BFRUCT3 – Acid beta-fructofuranosidase 3, vacuolar in Arabidopsis thaliana

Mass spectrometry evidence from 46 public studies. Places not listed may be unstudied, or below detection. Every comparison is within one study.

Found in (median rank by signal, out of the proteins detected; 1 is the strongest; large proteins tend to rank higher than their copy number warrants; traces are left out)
  root: #100 of 4800 (7 studies, 14 to 370)
  seedling: #560 of 3900 (18 studies, middle half 420 to 880)
  leaf epidermis: #680 of 3700 (1 study)
  leaf epidermis (Arabidopsis thaliana with Fusarium graminearum): #770 of 3600 (1 study)
  whole plant: #950 of 4600 (5 studies, 440 to 3300)
  seedling (Arabidopsis thaliana with Actinacidiphila bryophytorum): #860 of 2400 (1 study)
  seedling (Arabidopsis thaliana with Actinacidiphila cocklensis): #990 of 2400 (1 study)
  shoot: #1600 of 5200 (4 studies, 1200 to 2500)
  leaf: #1300 of 2800 (7 studies, 490 to 1700)
  rosette: #1500 of 3800 (3 studies, 1100 to 2300)
  seed: #4800 of 7800 (1 study)

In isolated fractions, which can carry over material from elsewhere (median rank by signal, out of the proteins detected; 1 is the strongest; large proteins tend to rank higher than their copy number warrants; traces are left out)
  hypocotyl, cytosol: #34 of 2900 (1 study)
  leaf apoplast, apoplastic fluid (Arabidopsis thaliana with Albugo laibachii): #240 of 2000 (1 study)
  leaf apoplast, apoplastic fluid: #280 of 1800 (1 study)
  leaf apoplast, apoplastic fluid (Arabidopsis thaliana with Albugo candida): #320 of 2000 (1 study)
  cotyledon, soluble fraction: #310 of 1800 (1 study)
  root, plasma membrane: #1000 of 4800 (1 study)

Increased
  3-day-old Arabidopsis thaliana seedlings | heterozygous uS10c deletion vs wild type | 1.5× (n=3)
  6-day-old Arabidopsis thaliana Col-0 seedlings | lincomycin vs untreated, in Col-0 | 1.7× (n=3)
  Arabidopsis thaliana Col-0 plants | carbon starvation vs control with carbon | 1.9× (n=4)
  Arabidopsis thaliana plants | carbon starvation vs control with carbon, in atg5 knockout | 1.7× (n=4)
  Arabidopsis thaliana plants | carbon starvation vs control with carbon, in atg7 knockout | 1.7× (n=4)
  Arabidopsis thaliana plants | carbon starvation vs control with carbon, in atg8 nine-gene mutant | 1.6× (n=4)

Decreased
  leaves of 28-day-old Arabidopsis thaliana plants | pNHP1 line vs wild type | 1.8× (n=3)
  leaves of 28-day-old Arabidopsis thaliana plants | pNHP2 line vs wild type | 2.1× (n=3)
  seeds of Arabidopsis thaliana accession Cvi-0 vs seeds of Arabidopsis thaliana accession Col-0 | Cvi-0 vs Col-0, imbibed seeds, monosomal fraction | 9× (n=3)
  seeds of Arabidopsis thaliana accession Cvi-0 vs seeds of Arabidopsis thaliana accession Col-0 | Cvi-0 vs Col-0, imbibed seeds, polysomal fraction | 6.8× (n=3)
  whole seedlings of Arabidopsis thaliana Col-0 grown 3 days in the dark | 96 h white light vs 0 h (etiolated) | 1.5× (n=3)
  rof1 rof2 double mutant Arabidopsis thaliana seedlings vs wild-type Arabidopsis thaliana seedlings | rof1 rof2 double mutant vs wild type, both at 22 °C | 1.9× (n=3)
  rof1 rof2 double mutant Arabidopsis thaliana seedlings vs wild-type Arabidopsis thaliana seedlings | rof1 rof2 double mutant vs wild type, both after heat acclimation at 37 °C | 1.9× (n=3)
  whole Arabidopsis thaliana plants | var1-1 mutant vs wild type, under cold stress at 12 °C | 1.8× (n=3)